Corrinoid adenosyltransferase (ZMO1495) in Zymomonas mobilis

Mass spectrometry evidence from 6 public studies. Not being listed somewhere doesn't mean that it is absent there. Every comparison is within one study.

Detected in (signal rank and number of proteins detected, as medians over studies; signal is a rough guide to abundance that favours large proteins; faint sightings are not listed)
* cultured cells  rank 910 of 1600 (2 studies, 850 to 970)

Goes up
* oxygen exposure for 30 min vs anaerobic time zero [Zymomonas mobilis ZM4 cultures in minimal glucose medium]: 1.8-fold (n=3)
* oxygen exposure for 60 min vs anaerobic time zero [Zymomonas mobilis ZM4 cultures in minimal glucose medium]: 2-fold (n=3)
* oxygen exposure for 120 min vs anaerobic time zero [Zymomonas mobilis ZM4 cultures in minimal glucose medium]: 2.1-fold (n=3)
* cellobiose-adapted growth vs glucose growth [cell pellets of Zymomonas mobilis ZM4 expressing Caulobacter crescentus glycosyl hydrolase GH3]: 2-fold (n=3)
* aerobic vs anaerobic growth, rich medium, stationary phase [Zymomonas mobilis ZM4 cells grown in rich medium with glucose]: quantified only in RMG aerobic stationary (n=3)

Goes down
* 6 h vs first sample during ammonium-limited shift to N2 fixation [anaerobic minimal-medium cultures of Zymomonas mobilis ZM4 grown on glucose]: 3.1-fold (n=3)
* 0.15 M isobutanol vs untreated minimal medium [Zymomonas mobilis ZM4 cultures grown anaerobically]: 1.8-fold (n=4)